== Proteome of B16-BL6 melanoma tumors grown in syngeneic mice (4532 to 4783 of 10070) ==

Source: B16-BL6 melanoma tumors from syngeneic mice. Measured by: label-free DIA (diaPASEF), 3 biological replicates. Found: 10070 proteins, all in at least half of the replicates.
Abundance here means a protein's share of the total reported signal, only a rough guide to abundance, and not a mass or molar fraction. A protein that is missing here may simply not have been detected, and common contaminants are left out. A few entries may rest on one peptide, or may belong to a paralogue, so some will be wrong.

symbol	accession	protein_name	amount (ppm)
Plxnb3	Q9QY40	Plexin-B3	18
Ago1	Q8CJG1	Protein argonaute-1	18
Dmtn	Q9WV69	Dematin	18
Gabarap	Q9DCD6	Gamma-aminobutyric acid receptor-associated protein	18
Grn	P28798	Progranulin	18
Itch	Q8C863	E3 ubiquitin-protein ligase Itchy	18
Hrob	Q32P12	Homologous recombination OB-fold protein	18
Wdr20	Q9D5R2	WD repeat-containing protein 20	18
Nosip	Q9D6T0	Nitric oxide synthase-interacting protein	18
Paxbp1	P58501	PAX3- and PAX7-binding protein 1	18
Fry	E9Q8I9	Protein furry homolog	18
Adissp	Q9D1K7	Adipose-secreted signaling protein	18
Zdhhc15	Q8BGJ0	Palmitoyltransferase ZDHHC15	18
Cnpy3	Q9DAU1	Protein canopy homolog 3	18
Abhd5	Q9DBL9	1-acylglycerol-3-phosphate O-acyltransferase ABHD5	18
Rdh14	Q9ERI6	Retinol dehydrogenase 14	18
Plac8	Q9JI48	Placenta-specific gene 8 protein	18
Becn1	O88597	Beclin-1	18
Smg8	Q8VE18	Nonsense-mediated mRNA decay factor SMG8	18
Nol8	Q3UHX0	Nucleolar protein 8	18
Q9D7E4	Q9D7E4	UPF0449 protein C19orf25 homolog	18
Sema3b	Q62177	Semaphorin-3B	18
Slc25a36	Q922G0	Solute carrier family 25 member 36	18
Palm	Q9Z0P4	Paralemmin-1	18
H2-K1	P01901	H-2 class I histocompatibility antigen, K-B alpha chain	18
Rp2	Q9EPK2	Protein XRP2	18
Rce1	P57791	CAAX prenyl protease 2	18
Phip	Q8VDD9	PH-interacting protein	18
Cmss1	Q9CZT6	Protein CMSS1	18
Bcl7c	O08664	B-cell CLL/lymphoma 7 protein family member C	18
Micu1	Q8VCX5	Calcium uptake protein 1, mitochondrial	18
Trim56	Q80VI1	E3 ubiquitin-protein ligase TRIM56	18
Nt5dc1	Q8C5P5	5'-nucleotidase domain-containing protein 1	18
Fyco1	Q8VDC1	FYVE and coiled-coil domain-containing protein 1	18
Dpcd	Q8BPA8	Protein DPCD	18
Arid2	E9Q7E2	AT-rich interactive domain-containing protein 2	18
Ndufv3	Q8BK30	NADH dehydrogenase [ubiquinone] flavoprotein 3, mitochondrial	18
Lig4	Q8BTF7	DNA ligase 4	18
Myo19	Q5SV80	Unconventional myosin-XIX	18
Tab1	Q8CF89	TGF-beta-activated kinase 1 and MAP3K7-binding protein 1	18
Rpp25l	Q99JH1	Ribonuclease P protein subunit p25-like protein	18
Rtn4ip1	Q924D0	NAD(P)H oxidoreductase RTN4IP1, mitochondrial	18
Zbtb20	Q8K0L9	Zinc finger and BTB domain-containing protein 20	18
Clic5	Q8BXK9	Chloride intracellular channel protein 5	18
Ap1g2	O88512	AP-1 complex subunit gamma-like 2	18
Thada	A8C756	tRNA (32-2'-O)-methyltransferase regulator THADA	18
Rab13	Q9DD03	Ras-related protein Rab-13	18
Pex6	Q99LC9	Peroxisomal ATPase PEX6	18
Zc3h13	E9Q784	Zinc finger CCCH domain-containing protein 13	18
Nol9	Q3TZX8	Polynucleotide 5'-hydroxyl-kinase NOL9	18
Cnnm2	Q3TWN3	Metal transporter CNNM2	18
Ptrhd1	D3Z4S3	Putative peptidyl-tRNA hydrolase PTRHD1	18
Vrk2	Q8BN21	Serine/threonine-protein kinase VRK2	18
Bud31	Q6PGH1	Protein BUD31 homolog	18
Cbx8	Q9QXV1	Chromobox protein homolog 8	18
Cuedc2	Q9CXX9	CUE domain-containing protein 2	18
Pet100	P0DJE0	Protein PET100 homolog, mitochondrial	18
Mrps18c	Q8R2L5	Small ribosomal subunit protein bS18m	18
Ank3	G5E8K5	Ankyrin-3	18
Fam89b	Q9QUI1	Leucine repeat adapter protein 25	18
Klhdc8a	Q91XA8	Kelch domain-containing protein 8A	18
Optn	Q8K3K8	Optineurin	18
Eif4g3	Q80XI3	Eukaryotic translation initiation factor 4 gamma 3	18
Tbc1d22a	Q8R5A6	TBC1 domain family member 22A	18
Tbc1d5	Q80XQ2	TBC1 domain family member 5	18
Snx8	Q8CFD4	Sorting nexin-8	18
Cwc22	Q8C5N3	Pre-mRNA-splicing factor CWC22 homolog	18
Pak4	Q8BTW9	Serine/threonine-protein kinase PAK 4	18
H2-DMb1	P35737	Class II histocompatibility antigen, M beta 1 chain	18
Gba2	Q69ZF3	Non-lysosomal glucosylceramidase	17
Nfyc	P70353	Nuclear transcription factor Y subunit gamma	17
Rps19bp1	Q8C6B9	Active regulator of SIRT1	17
Naaa	Q9D7V9	N-acylethanolamine-hydrolyzing acid amidase	17
Cetn2	Q9R1K9	Centrin-2	17
Rmc1	Q8VC42	Regulator of MON1-CCZ1 complex	17
Phldb1	Q6PDH0	Pleckstrin homology-like domain family B member 1	17
Dmxl1	Q6PNC0	DmX-like protein 1	17
Clec2i	Q9WVF9	C-type lectin domain family 2 member I	17
Znf385a	Q8VD12	Zinc finger protein 385A	17
Efemp1	Q8BPB5	EGF-containing fibulin-like extracellular matrix protein 1	17
Cirbp	P60824	Cold-inducible RNA-binding protein	17
Plpp1	Q61469	Phospholipid phosphatase 1	17
Tfcp2	Q9ERA0	Alpha-globin transcription factor CP2	17
Rab9b	Q8BHH2	Ras-related protein Rab-9B	17
Vsig10	D3YX43	V-set and immunoglobulin domain-containing protein 10	17
Farp2	Q91VS8	FERM, ARHGEF and pleckstrin domain-containing protein 2	17
Mpz	P27573	Myelin protein P0	17
Trio	Q0KL02	Triple functional domain protein	17
Fam136a	Q9CR98	Protein FAM136A	17
Exoc8	Q6PGF7	Exocyst complex component 8	17
Qtrt1	Q9JMA2	Queuine tRNA-ribosyltransferase catalytic subunit 1	17
Uqcc1	Q9CWU6	Ubiquinol-cytochrome c reductase complex assembly factor 1	17
Ark2n	Q8BH50	Protein ARK2N	17
Rnaseh2a	Q9CWY8	Ribonuclease H2 subunit A	17
Rb1cc1	Q9ESK9	RB1-inducible coiled-coil protein 1	17
Cnot3	Q8K0V4	CCR4-NOT transcription complex subunit 3	17
Relch	Q148V7	RAB11-binding protein RELCH	17
Hypk	Q9CR41	Huntingtin-interacting protein K	17
Tia1	P52912	Cytotoxic granule associated RNA binding protein TIA1	17
Slc27a1	Q60714	Long-chain fatty acid transport protein 1	17
Slc30a6	Q8BJM5	Zinc transporter 6	17
Surf2	P09926	Surfeit locus protein 2	17
Armc6	Q8BNU0	Armadillo repeat-containing protein 6	17
Llgl1	Q80Y17	Lethal(2) giant larvae protein homolog 1	17
Rnf114	Q9ET26	E3 ubiquitin-protein ligase RNF114	17
Cxcl10	P17515	C-X-C motif chemokine 10	17
Ampd3	O08739	AMP deaminase 3	17
Prkdc	P97313	DNA-dependent protein kinase catalytic subunit	17
Lgals8	Q9JL15	Galectin-8	17
Ube2d1	P61080	Ubiquitin-conjugating enzyme E2 D1	17
Cers1	P27545	Ceramide synthase 1	17
Tor3a	Q9ER38	Torsin-3A	17
Rmnd5a	Q80YQ8	E3 ubiquitin-protein ligase RMND5A	17
Fkbp7	O54998	Peptidyl-prolyl cis-trans isomerase FKBP7	17
Rhob	P62746	Rho-related GTP-binding protein RhoB	17
Nelfcd	Q922L6	Negative elongation factor D	17
Leprot	O89013	Leptin receptor gene-related protein	17
Slc37a3	Q3TIT8	Sugar phosphate exchanger 3	17
Usp16	Q99LG0	Ubiquitin carboxyl-terminal hydrolase 16	17
Syne1	Q6ZWR6	Nesprin-1	17
Leo1	Q5XJE5	RNA polymerase-associated protein LEO1	17
Arl6	O88848	ADP-ribosylation factor-like protein 6	17
Ythdf2	Q91YT7	YTH domain-containing family protein 2	17
Ngly1	Q9JI78	Peptide-N(4)-(N-acetyl-beta-glucosaminyl)asparagine amidase	17
Mbl2	P41317	Mannose-binding protein C	17
Znrd2	P56873	Protein ZNRD2	17
Pgm3	Q9CYR6	Phosphoacetylglucosamine mutase	17
Mkrn2	Q9ERV1	E3 ubiquitin-protein ligase makorin-2	17
Gtf3c2	Q8BL74	General transcription factor 3C polypeptide 2	17
Rbm7	Q9CQT2	RNA-binding protein 7	17
Mbl1	P39039	Mannose-binding protein A	17
Mmtag2	Q99LX5	Multiple myeloma tumor-associated protein 2 homolog	17
Dcaf10	A2AKB9	DDB1- and CUL4-associated factor 10	17
Elp6	Q8BK75	Elongator complex protein 6	17
Dnal4	Q9DCM4	Dynein axonemal light chain 4	17
Larp4b	Q6A0A2	La-related protein 4B	17
Mcm3ap	Q9WUU9	Germinal-center associated nuclear protein	17
Map4k5	Q8BPM2	Mitogen-activated protein kinase kinase kinase kinase 5	17
Cks1b	P61025	Cyclin-dependent kinases regulatory subunit 1	17
Itm2b	O89051	Integral membrane protein 2B	17
Ccnt1	Q9QWV9	Cyclin-T1	17
Tmem69	Q3KQJ0	Transmembrane protein 69	17
Cdk7	Q03147	Cyclin-dependent kinase 7	17
Lztfl1	Q9JHQ5	Leucine zipper transcription factor-like protein 1	17
Rif1	Q6PR54	Telomere-associated protein RIF1	17
Bhlhe41	Q99PV5	Class E basic helix-loop-helix protein 41	17
Nab2	Q61127	NGFI-A-binding protein 2	17
Nmnat1	Q9EPA7	Nicotinamide/nicotinic acid mononucleotide adenylyltransferase 1	17
Psmb10	O35955	Proteasome subunit beta type-10	17
Nudt12	Q9DCN1	NAD-capped RNA hydrolase NUDT12	17
Cwf19l1	Q8CI33	CWF19-like protein 1	17
Apaf1	O88879	Apoptotic protease-activating factor 1	17
Trim25	Q61510	E3 ubiquitin/ISG15 ligase TRIM25	17
Ppp2r2d	Q925E7	Serine/threonine-protein phosphatase 2A 55 kDa regulatory subunit B delta isoform	17
Carnmt1	Q80UY1	Carnosine N-methyltransferase	17
Sbf1	Q6ZPE2	Myotubularin-related protein 5	17
Srd5a3	Q9WUP4	Polyprenal reductase	17
Diablo	Q9JIQ3	Diablo IAP-binding mitochondrial protein	17
Phf10	Q9D8M7	PHD finger protein 10	17
Cd5l	Q9QWK4	CD5 antigen-like	17
Tbc1d8b	A3KGB4	TBC1 domain family member 8B	17
Ifit3	Q64345	Interferon-induced protein with tetratricopeptide repeats 3	17
Rab4a	P56371	Ras-related protein Rab-4A	17
Rsrp1	Q3UC65	Arginine/serine-rich protein 1	17
Parp12	Q8BZ20	Protein mono-ADP-ribosyltransferase PARP12	17
Cav2	Q9WVC3	Caveolin-2	17
Adamts1	P97857	A disintegrin and metalloproteinase with thrombospondin motifs 1	17
Cfap61	Q8CEL2	Cilia- and flagella-associated protein 61	17
Nutf2	P61971	Nuclear transport factor 2	17
Dhrs11	Q3U0B3	Dehydrogenase/reductase SDR family member 11	17
Tmprss13	Q5U405	Transmembrane protease serine 13	17
Mpi	Q924M7	Mannose-6-phosphate isomerase	17
Tlcd3a	Q5ND56	TLC domain-containing protein 3A	17
Slc23a2	Q9EPR4	Solute carrier family 23 member 2	17
Rac2	Q05144	Ras-related C3 botulinum toxin substrate 2	17
Hspa12b	Q9CZJ2	Heat shock 70 kDa protein 12B	17
Ankmy2	Q3TPE9	Ankyrin repeat and MYND domain-containing protein 2	17
Rhod	P97348	Rho-related GTP-binding protein RhoD	17
Cnot11	Q9CWN7	CCR4-NOT transcription complex subunit 11	17
Ascc3	E9PZJ8	Activating signal cointegrator 1 complex subunit 3	17
Rgs12	Q8CGE9	Regulator of G-protein signaling 12	17
Btd	Q8CIF4	Biotinidase	17
Psrc1	Q9D0P7	Proline/serine-rich coiled-coil protein 1	17
Notch3	Q61982	Neurogenic locus notch homolog protein 3	17
Elp5	Q99L85	Elongator complex protein 5	17
Ttc28	Q80XJ3	Tetratricopeptide repeat protein 28	17
Limch1	Q3UH68	LIM and calponin homology domains-containing protein 1	17
Phc3	Q8CHP6	Polyhomeotic-like protein 3	17
Gid8	Q9D7M1	Glucose-induced degradation protein 8 homolog	17
Bod1l	E9Q6J5	Biorientation of chromosomes in cell division protein 1-like 1	17
Mfsd8	Q8BH31	Major facilitator superfamily domain-containing protein 8	17
Cbl	P22682	E3 ubiquitin-protein ligase CBL	17
Ccpg1	Q640L3	Cell cycle progression protein 1	17
Rap1gap	A2ALS5	Rap1 GTPase-activating protein 1	17
Ecm1	Q61508	Extracellular matrix protein 1	16
Nefm	P08553	Neurofilament medium polypeptide	16
Bckdhb	Q6P3A8	2-oxoisovalerate dehydrogenase subunit beta, mitochondrial	16
Msx1	P13297	Homeobox protein MSX-1	16
Exd2	Q8VEG4	Exonuclease 3'-5' domain-containing protein 2	16
Mrrf	Q9D6S7	Ribosome-recycling factor, mitochondrial	16
Notch2	O35516	Neurogenic locus notch homolog protein 2	16
Rcn3	Q8BH97	Reticulocalbin-3	16
Ccdc25	Q78PG9	Coiled-coil domain-containing protein 25	16
Clp1	Q99LI9	Polyribonucleotide 5'-hydroxyl-kinase Clp1	16
Mrs2	Q5NCE8	Magnesium transporter MRS2 homolog, mitochondrial	16
Uros	P51163	Uroporphyrinogen-III synthase	16
Glipr2	Q9CYL5	Golgi-associated plant pathogenesis-related protein 1	16
Med23	Q80YQ2	Mediator of RNA polymerase II transcription subunit 23	16
Ccna2	P51943	Cyclin-A2	16
Cactin	Q9CS00	Splicing factor Cactin	16
Letmd1	Q924L1	LETM1 domain-containing protein 1	16
Arsa	P50428	Arylsulfatase A	16
Lias	Q99M04	Lipoyl synthase, mitochondrial	16
Atn1	O35126	Atrophin-1	16
Gla	P51569	Alpha-galactosidase A	16
Srek1	Q8BZX4	Splicing regulatory glutamine/lysine-rich protein 1	16
Fdft1	P53798	Squalene synthase	16
Pea15	Q62048	Astrocytic phosphoprotein PEA-15	16
Ccs	Q9WU84	Copper chaperone for superoxide dismutase	16
Q8C0X8	Q8C0X8	Sperm motility kinase X	16
Nol7	Q9D7Z3	U3 small nucleolar RNA-associated protein NOL7	16
Arhgap23	Q69ZH9	Rho GTPase-activating protein 23	16
Miga2	Q8BK03	Mitoguardin 2	16
Cdc7	Q9Z0H0	Cell division cycle 7-related protein kinase	16
Msrb2	Q78J03	Methionine-R-sulfoxide reductase B2, mitochondrial	16
Cebpzos	Q8BTE5	Protein CEBPZOS	16
Gng2	P63213	Guanine nucleotide-binding protein G(I)/G(S)/G(O) subunit gamma-2	16
Csnk1g2	Q8BVP5	Casein kinase I isoform gamma-2	16
Tmem53	Q9D0Z3	Transmembrane protein 53	16
Pex13	Q9D0K1	Peroxisomal membrane protein PEX13	16
Chtf18	Q8BIW9	Chromosome transmission fidelity protein 18 homolog	16
Rmnd1	Q8CI78	Required for meiotic nuclear division protein 1 homolog	16
Cnot2	Q8C5L3	CCR4-NOT transcription complex subunit 2	16
Pla2g15	Q8VEB4	Lysosomal phospholipase A and acyltransferase	16
Pitpnc1	Q8K4R4	Cytoplasmic phosphatidylinositol transfer protein 1	16
Gpsm1	Q6IR34	G-protein-signaling modulator 1	16
B4galt1	P15535	Beta-1,4-galactosyltransferase 1	16
Pak1ip1	Q9DCE5	p21-activated protein kinase-interacting protein 1	16
Scamp5	Q9JKD3	Secretory carrier-associated membrane protein 5	16
Armh3	Q6PD19	Armadillo-like helical domain-containing protein 3	16
Pgam2	O70250	Phosphoglycerate mutase 2	16
Dym	Q8CHY3	Dymeclin	16
Senp3	Q9EP97	Sentrin-specific protease 3	16
Mtres1	Q9CQF4	Mitochondrial transcription rescue factor 1	16
Cfd	P03953	Complement factor D	16
Dusp22	Q99N11	Dual specificity protein phosphatase 22	16
Msra	Q9D6Y7	Mitochondrial peptide methionine sulfoxide reductase	16
Pacsin3	Q99JB8	Protein kinase C and casein kinase II substrate protein 3	16
Coq3	Q8BMS4	Ubiquinone biosynthesis O-methyltransferase, mitochondrial	16
C8b	Q8BH35	Complement component C8 beta chain	16
Hirip3	Q8BLH7	HIRA-interacting protein 3	16
Cog4	Q8R1U1	Conserved oligomeric Golgi complex subunit 4	16